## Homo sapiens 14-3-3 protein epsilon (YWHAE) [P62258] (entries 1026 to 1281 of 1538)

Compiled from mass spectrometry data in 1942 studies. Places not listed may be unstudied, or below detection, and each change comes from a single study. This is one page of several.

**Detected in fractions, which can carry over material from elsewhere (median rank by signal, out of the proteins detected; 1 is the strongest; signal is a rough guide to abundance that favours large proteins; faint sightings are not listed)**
- HUVEC, culture medium | no. 48 of 3100 (1 study)
- SW480 cells, extracellular vesicles | no. 35 of 1600 (2 studies, 16 to 54)
- umbilical vein endothelial cells, mitochondria (Homo sapiens with Acinetobacter baumannii) | no. 44 of 2600 (1 study)
- LS1034 cells, culture medium | no. 66 of 5700 (1 study)
- H1703 cells, culture medium | no. 29 of 1100 (1 study)
- spinal cord, synaptoneurosomes | no. 66 of 5500 (1 study)
- glioma cells, extracellular vesicles | no. 28 of 980 (1 study)
- HEK293F cells, cytosol | no. 48 of 2900 (1 study)
- NCI-H2081 cells, culture medium | no. 34 of 1400 (1 study)
- SK-N-BE(2)-C cells, plasma membrane | no. 64 of 4900 (1 study)
- fibroblasts, mitochondria-enriched membranes | no. 52 of 3100 (1 study)
- tumoroids, culture medium | no. 26 of 760 (1 study)
- HT-29 cells, extracellular vesicles | no. 47 of 2300 (1 study)
- seminal plasma, extracellular vesicles | no. 47 of 2200 (1 study)
- MDA-MB-468 cells, culture medium | no. 49 of 2400 (1 study)
- COLO 205 cells, culture medium | no. 48 of 2200 (1 study)
- THP-1 macrophages, culture medium | no. 35 of 1200 (3 studies, 28 to 120)
- SW1573 cells, culture medium | no. 32 of 970 (1 study)
- HT-29 cells, culture medium | no. 48 of 2200 (1 study)
- KM12L4a cells, culture medium | no. 55 of 2700 (1 study)
- MCF7 cells, cytosol | no. 31 of 810 (1 study)
- HNSCC cell lines, culture medium | no. 60 of 3000 (1 study)
- MCF10A cells, extracellular vesicles | no. 32 of 820 (4 studies, 23 to 88)
- HS-5 cells, culture medium | no. 48 of 1900 (1 study)
- IMR-90 cells, soluble fraction | no. 93 of 7100 (1 study)
- HEK293F cells, cytoplasm | no. 85 of 5700 (1 study)
- iPSC-derived astrocytes, culture medium | no. 63 of 3100 (1 study)
- HCT116 cells, culture medium | no. 56 of 2400 (2 studies, 44 to 67)
- RKO cells, culture medium | no. 53 of 2200 (1 study)
- Kelly cells, plasma membrane | no. 66 of 3400 (1 study)
- virions (Human betaherpesvirus 5 with Homo sapiens) | no. 56 of 2300 (2 studies, 47 to 64)
- nasal epithelial cells, mucus | no. 74 of 4000 (1 study)
- N/TERT keratinocytes, culture medium | no. 32 of 740 (1 study)
- MDA-MB-231 cells, membranes | no. 78 of 4300 (1 study)
- LoVo cells, culture medium | no. 55 of 2100 (1 study)
- SH-SY5Y cells, extracellular neuromelanin-like granules | no. 52 of 1900 (1 study)
- MCF-7 cells, culture medium | no. 29 of 580 (1 study)
- HepG2 cells, culture medium | no. 41 of 1100 (1 study)
- apoptotic bodies, extracellular vesicles | no. 58 of 2200 (1 study)
- fetal cortex cerebroids, soluble ECM fraction | no. 65 of 2800 (1 study)
- C91/PL cells, virions (Homo sapiens with Human T-lymphotropic virus 1) | no. 56 of 2100 (1 study)
- MDA-MB-231 cells, extracellular vesicles | no. 48 of 1500 (8 studies, middle half 22 to 85)
- brain, sarkosyl-insoluble fraction | no. 63 of 2500 (1 study)
- umbilical vein endothelial cells, mitochondria | no. 70 of 2900 (1 study)
- KE-37 cells, centrosomes | no. 72 of 3000 (1 study)
- MDA-MB-231 cells, nucleus | no. 90 of 4600 (1 study)
- H522 cells, culture medium | no. 47 of 1300 (1 study)
- ARPE-19 cells, extracellular vesicles | no. 55 of 1700 (1 study)
- MDA-MB-231 cells, sheddome supernatant | no. 61 of 2100 (1 study)
- kidney organoids, cellular fraction | no. 88 of 4100 (1 study)
- LoVo cells, extracellular vesicles | no. 61 of 2000 (1 study)
- JEG-3 cells, extracellular vesicles | no. 56 of 1600 (1 study)
- HCT116 cells, cytoplasm | no. 76 of 3000 (2 studies, 73 to 79)
- bronchial epithelial cells, mucus | no. 88 of 4000 (1 study)
- HD-MB03 cells, nucleus | no. 65 of 2200 (1 study)
- trophectoderm stem cells, extracellular vesicles | no. 67 of 2300 (1 study)
- HEK293T cells, extracellular vesicles | no. 68 of 2300 (4 studies, 48 to 91)
- HEK293T cells, culture medium | no. 57 of 1600 (1 study)
- breast cancer cell lines, culture medium | no. 56 of 1500 (1 study)
- cerebral cortex, insoluble fraction | no. 52 of 1200 (1 study)
- HEK293T cells, microsomes | no. 120 of 6400 (1 study)
- mesenchymal stromal cells, extracellular vesicles | no. 71 of 2200 (1 study)
- Caco-2 cells, culture medium | no. 70 of 2100 (2 studies, 61 to 78)
- BJ fibroblasts, protein aggregates | no. 59 of 1500 (1 study)
- MOLM-14 cells, extracellular vesicles | no. 82 of 2800 (1 study)
- SK-N-AS cells, plasma membrane | no. 100 of 4400 (1 study)
- MDA-MB-231 cells, culture medium | no. 76 of 2300 (4 studies, 39 to 190)
- MHCCLM3 cells, extracellular vesicles | no. 60 of 1500 (1 study)
- HBEC34-KT cells, culture medium | no. 59 of 1400 (1 study)
- endothelial cell-pericyte junctions, cell-cell junctions | no. 41 of 630 (1 study)
- foreskin fibroblasts, cytoplasm | no. 120 of 5900 (1 study)
- PANC-1 cells, culture medium | no. 66 of 1600 (3 studies, 9 to 180)
- brain, extracellular matrix | no. 58 of 1200 (1 study)
- SUIT-2 cells, culture medium | no. 72 of 1900 (1 study)
- brain microvascular endothelial cells, extracellular vesicles (Homo sapiens with Escherichia coli) | no. 58 of 1200 (1 study)
- ASC52telo cells, extracellular vesicles | no. 100 of 3700 (1 study)
- Caco-2 cells, extracellular vesicles | no. 69 of 1700 (1 study)
- HCC4018 cells, culture medium | no. 66 of 1500 (1 study)
- HCT116 cells, extracellular vesicles | no. 62 of 1200 (2 studies, 59 to 64)
- adipocytes, culture medium | no. 70 of 1600 (1 study)
- H3255 cells, culture medium | no. 51 of 840 (1 study)
- brain, extracellular vesicles | no. 88 of 2400 (2 studies, 73 to 100)
- red blood cells, membranes | no. 50 of 770 (2 studies, 38 to 63)
- HEK293T cells, FUS droplets | no. 89 of 2400 (1 study)
- MCF7 cells, membrane and organelle fraction | no. 78 of 1800 (1 study)
- Huh7 cells, cytoplasm | no. 140 of 5700 (1 study)
- cerebral cortex, microvessels | no. 150 of 6100 (1 study)
- AC16 cells, extracellular vesicles | no. 85 of 2000 (1 study)
- brain, total lysate | no. 62 of 1100 (1 study)
- frontal cortex, aggregate-depleted supernatant | no. 75 of 1500 (1 study)
- 16HBE14o- cells, extracellular vesicles | no. 56 of 830 (1 study)
- platelets, extracellular vesicles | no. 46 of 570 (2 studies, 7 to 86)
- H69AR cells, membranes | no. 56 of 830 (1 study)
- HEK293 cells, nucleoplasm | no. 120 of 3700 (2 studies, 22 to 220)
- HCA2 fibroblasts, cytosol | no. 35 of 300 (1 study)
- SK-OV-3 cells, extracellular vesicles | no. 69 of 1200 (1 study)
- H2228 cells, culture medium | no. 74 of 1300 (1 study)
- glioblastoma cells, mitochondria-associated membranes | no. 180 of 7500 (1 study)
- dermal fibroblasts, culture medium | no. 80 of 1500 (2 studies, 53 to 110)
- U2OS cells, mitochondria-enriched membranes | no. 130 of 3900 (1 study)
- Kelly cells, culture medium | no. 55 of 690 (1 study)
- aortic valve, extracellular vesicles | no. 63 of 900 (1 study)
- PC-3 cells, extracellular vesicles | no. 67 of 1000 (3 studies, 67 to 93)
- hippocampus, RIPA buffer extract | no. 140 of 4200 (1 study)
- substantia nigra pars compacta, neuromelanin granules | no. 74 of 1200 (1 study)
- bronchoalveolar lavage fluid, depleted of abundant proteins | no. 75 of 1200 (2 studies, 73 to 77)
- frontal cortex, sarkosyl-insoluble fraction | no. 82 of 1400 (2 studies, 38 to 130)
- MDS-L cells, nucleus | no. 110 of 2400 (1 study)
- MDA-MB-231 cells, exosomes | no. 51 of 530 (1 study)
- K562 cells, lysosomes | no. 140 of 3700 (1 study)
- PANC-1 cells, extracellular vesicles | no. 110 of 2500 (1 study)
- pancreatic cancer cells, culture medium | no. 82 of 1300 (1 study)
- NB-19 cells, culture medium | no. 62 of 750 (1 study)
- H1975 cells, culture medium | no. 68 of 920 (2 studies, 31 to 110)
- HaCaT cells, culture medium | no. 76 of 1100 (3 studies, 11 to 120)
- pancreatic cancer cell lines, culture medium | no. 96 of 1800 (1 study)
- AsPC-1 cells, culture medium | no. 84 of 1300 (1 study)
- Jurkat cells, nucleus | no. 100 of 1900 (1 study)
- dental pulp stem cells, culture medium | no. 110 of 2300 (1 study)
- induced pluripotent stem cells, mitochondria-enriched membranes | no. 130 of 3300 (1 study)
- U2OS cells, mitochondrial membranes | no. 140 of 3600 (1 study)
- platelets, secretome | no. 100 of 1900 (1 study)
- brain microvessels, microvessels | no. 95 of 1600 (1 study)
- stomach, ultrafiltrate below 10 kDa | no. 97 of 1700 (1 study)
- bone marrow mesenchymal stromal cells, culture medium | no. 100 of 1900 (1 study)
- HEK293F cells, microsomes | no. 140 of 3500 (1 study)
- amniotic fluid, extracellular vesicles | no. 140 of 3400 (3 studies, 110 to 350)
- K562 cells, NP-40-soluble fraction | no. 180 of 5400 (1 study)
- SU-DHL-5 cells, chromatin | no. 140 of 3400 (1 study)
- monocyte-derived macrophages, culture medium | no. 76 of 930 (1 study)
- ascites, extracellular vesicles | no. 100 of 1600 (2 studies, 95 to 110)
- LNCaP cells, extracellular vesicles | no. 160 of 3800 (1 study)
- COLO 205 cells, extracellular vesicles | no. 120 of 2100 (1 study)
- adipose-derived stem cells, culture medium | no. 67 of 700 (1 study)
- YTS-1 cells, extracellular vesicles | no. 52 of 410 (1 study)
- appendix, lysosome-enriched fraction | no. 120 of 2100 (1 study)
- MEG-01 cells, secretome | no. 120 of 2300 (1 study)
- vascular smooth muscle cells, extracellular vesicles | no. 120 of 2300 (2 studies, 120 to 130)
- MHCC97L cells, extracellular vesicles | no. 99 of 1500 (1 study)
- SH-SY5Y cells, cell surface | no. 130 of 2300 (1 study)
- parietal cortex, extracellular matrix | no. 65 of 590 (1 study)
- brain microvascular endothelial cells, extracellular vesicles | no. 110 of 1500 (2 studies, 51 to 160)
- HCC4006 cells, culture medium | no. 80 of 850 (1 study)
- primary hepatocytes, culture medium | no. 81 of 870 (1 study)
- A549 cells, culture medium | no. 150 of 2900 (2 studies, 49 to 250)
- cerebral organoids, extracellular vesicles | no. 99 of 1300 (1 study)
- hTERT-RPE1 cells, culture medium | no. 65 of 540 (1 study)
- Jurkat cells, extracellular vesicles | no. 160 of 3100 (2 studies, 40 to 270)
- keratinocytes, integrin adhesion complexes | no. 110 of 1500 (1 study)
- prefrontal cortex, small extracellular vesicles | no. 64 of 510 (1 study)
- Huh7 cells, culture medium | no. 110 of 1400 (1 study)
- MCF-7 cells, extracellular vesicles | no. 130 of 2000 (4 studies, 61 to 310)
- skin, cellular extract | no. 110 of 1500 (1 study)
- engineered vascular tissue, soluble extract | no. 270 of 8100 (1 study)
- bronchial epithelial cells, apical secretome | no. 67 of 500 (1 study)
- pancreatic cancer stem cells, culture medium | no. 110 of 1400 (1 study)
- frontal cortex, extracellular matrix | no. 90 of 900 (1 study)
- T cells, extracellular vesicles | no. 71 of 560 (1 study)
- HUVEC, extracellular matrix deposit | no. 130 of 1700 (1 study)
- neutrophils, cytosol | no. 120 of 1500 (1 study)
- SK-MEL-147 cells, extracellular vesicles | no. 69 of 500 (1 study)
- substantia nigra, synaptosomes | no. 100 of 1100 (1 study)
- SH-SY5Y cells, mitochondria | no. 170 of 3000 (1 study)
- fetal cortex cerebroids, insoluble extracellular matrix fraction | no. 160 of 2500 (1 study)
- A431 cells, culture medium | no. 110 of 1100 (1 study)
- cardiac progenitor cells, extracellular vesicles | no. 98 of 960 (2 studies, 76 to 120)
- HEK293 cells, nucleus | no. 110 of 1200 (1 study)
- stem cells from human exfoliated deciduous teeth, culture medium | no. 150 of 2100 (1 study)
- adipose-derived mesenchymal stromal cells, culture medium | no. 96 of 870 (4 studies, 35 to 200)
- subventricular zone, extracellular matrix | no. 86 of 700 (1 study)
- bone marrow mesenchymal stem cells, culture medium | no. 90 of 760 (2 studies, 89 to 91)
- glomerulus, cellular fraction | no. 160 of 2300 (1 study)
- blood, depleted of abundant proteins | no. 88 of 710 (1 study)
- red blood cells, membrane vesicles | no. 67 of 410 (1 study)
- hemodialysis filter membrane eluate, eluate | no. 110 of 1000 (1 study)
- Brodmann area 39 cortex, sarkosyl-insoluble fraction | no. 120 of 1200 (1 study)
- HEK293 cells, mitochondria | no. 190 of 3100 (6 studies, 76 to 960)
- HEK293T cells, lysosomes | no. 180 of 2700 (1 study)
- colorectal cancer organoids, culture medium | no. 210 of 3700 (1 study)
- activated naive B cells, cytoplasm | no. 84 of 560 (1 study)
- SupT1 cells, virions (Homo sapiens with Human immunodeficiency virus 1) | no. 69 of 370 (1 study)
- MDA-MB-231 cells, perchloric acid-soluble fraction | no. 84 of 540 (1 study)
- A3.01 cells, extracellular vesicles | no. 100 of 770 (1 study)
- ARPE-19 cells, early endosomes | no. 180 of 2600 (1 study)
- dermal fibroblasts, extracellular matrix | no. 140 of 1400 (1 study)
- mesenchymal progenitors, culture medium | no. 50 of 190 (1 study)
- carotid atherosclerotic plaque, extracellular vesicles | no. 120 of 980 (2 studies, 110 to 120)
- retina, extracellular vesicles | no. 130 of 1300 (1 study)
- iPSC-derived cardiac fibroblast matrix, decellularized extracellular matrix | no. 280 of 5700 (1 study)
- MM.1S cells, cell surface | no. 200 of 2900 (1 study)
- fibroblasts, culture medium | no. 120 of 970 (2 studies, 94 to 140)
- endothelial cells, soluble fraction | no. 88 of 530 (1 study)
- HPDE H6c7 cells, culture medium | no. 87 of 510 (1 study)
- A549 cells, cytosol | no. 56 of 210 (1 study)
- retinal pigment epithelium, mitochondria-enriched fraction | no. 250 of 4100 (1 study)
- U2OS cells, microtubule-enriched residue | no. 210 of 2800 (1 study)
- HEK293 cells, Sarkosyl-soluble fraction | no. 230 of 3300 (1 study)
- LN-18 cells, culture medium | no. 89 of 510 (1 study)
- PLB-985 cells, extracellular vesicles | no. 150 of 1500 (1 study)
- PLB-985 cells, extracellular vesicles (Homo sapiens with Aspergillus fumigatus) | no. 150 of 1500 (1 study)
- iPSC-derived cortical neurons, insoluble fraction | no. 220 of 3200 (1 study)
- salivary pellicle, 3-min pellicle | no. 75 of 350 (1 study)
- hippocampus, extracellular matrix | no. 89 of 500 (1 study)
- dermis, salt-extractable matrix | no. 100 of 640 (1 study)
- HEK293F cells, nucleus | no. 290 of 5100 (1 study)
- liver, RIPA-soluble fraction | no. 190 of 2200 (1 study)
- LN-308 cells, culture medium | no. 130 of 1100 (1 study)
- CD14+ monocytes, cell surface | no. 93 of 500 (1 study)
- cingulate gyrus, sarkosyl-insoluble fraction | no. 140 of 1100 (1 study)
- placental mesenchymal stromal cells, extracellular vesicles | no. 130 of 880 (1 study)
- prefrontal cortex, extracellular matrix | no. 80 of 350 (1 study)
- cerebral cortex, synaptosomes | no. 120 of 840 (1 study)
- aorta, anion exchange early peak | no. 150 of 1200 (1 study)
- spinal cord, insoluble fraction | no. 120 of 690 (1 study)
- A549 cells, early endosomes (Homo sapiens with Influenza A virus) | no. 380 of 7400 (1 study)
- keratinocytes, culture medium | no. 160 of 1400 (2 studies, 42 to 290)
- A549 cells, late endosomes (Homo sapiens with Influenza A virus) | no. 380 of 7200 (1 study)
- caudate nucleus, extracellular vesicles | no. 130 of 840 (1 study)
- middle frontal gyrus, membranes | no. 190 of 1700 (1 study)
- RL95-2 cells, extracellular vesicles | no. 170 of 1400 (1 study)
- HAP1 cells, mitochondria | no. 240 of 2700 (1 study)
- kidney organoids, extracellular matrix | no. 270 of 3500 (1 study)
- pancreatic cancer cell lines, cell surface | no. 270 of 3600 (1 study)
- amniotic fluid, depleted of abundant proteins (Homo sapiens with Human cytomegalovirus) | no. 140 of 960 (1 study)
- omentum, extracellular matrix | no. 120 of 730 (1 study)
- stromal vascular fraction, extracellular vesicles | no. 92 of 390 (1 study)
- KG-1a cells, SMA-resistant membranes | no. 240 of 2700 (1 study)
- mesenchymal stem cells, culture medium | no. 140 of 950 (1 study)
- plasma cells, cell surface | no. 280 of 3500 (1 study)
- prefrontal cortex, extracellular vesicles | no. 130 of 820 (1 study)
- angular gyrus, Sarkosyl-soluble fraction | no. 300 of 4000 (1 study)
- cerebrospinal fluid, extracellular vesicles | no. 100 of 470 (1 study)
- breast adipose tissue, extracellular vesicles | no. 230 of 2300 (1 study)
- HEK293 cells, exported nanoparticle-condensate complexes | no. 240 of 2500 (1 study)
- bone marrow, extracellular vesicles | no. 150 of 950 (1 study)
- hippocampus, extracellular vesicles | no. 140 of 870 (1 study)
- articular cartilage explants, culture medium | no. 100 of 460 (1 study)
- cancer-associated fibroblasts, culture medium | no. 100 of 440 (1 study)
- Expi293F cells, ribosomes | no. 100 of 410 (1 study)
- KU812 cells, RNA-binding proteome | no. 180 of 1400 (1 study)
- NCI-H358 cells in decellularized lung scaffold, extracellular matrix extract (Homo sapiens with Rattus norvegicus) | no. 270 of 3000 (1 study)
- rhabdomyosarcoma cells, membranes | no. 340 of 4500 (1 study)
- MRC-5 cells, extracellular vesicles | no. 150 of 860 (2 studies, 83 to 220)
- breast cancer bone metastatic cells, Dact1 condensates | no. 170 of 1100 (1 study)
- B cells, cell surface | no. 100 of 380 (1 study)
- T-47D cells, extracellular vesicles | no. 140 of 690 (1 study)
- T98G cells, culture medium | no. 110 of 450 (1 study)
- NCI-H358 tumoroids, extracellular matrix extract | no. 260 of 2500 (1 study)
- blood plasma, depleted of abundant proteins | no. 230 of 1900 (6 studies, 57 to 510)
- podocytes, integrin adhesion complexes | no. 94 of 320 (1 study)
- myoblasts, membranes | no. 290 of 3000 (1 study)
- HCC4011 cells, culture medium | no. 160 of 850 (1 study)
- fibroblasts, organelles (Homo sapiens with Murine respirovirus) | no. 440 of 6700 (1 study)
- Jurkat cells, SMA-resistant membranes | no. 210 of 1500 (1 study)
- urine, extracellular vesicles | no. 210 of 1500 (9 studies, middle half 90 to 260)
- fibroblasts, ribosomes | no. 110 of 400 (1 study)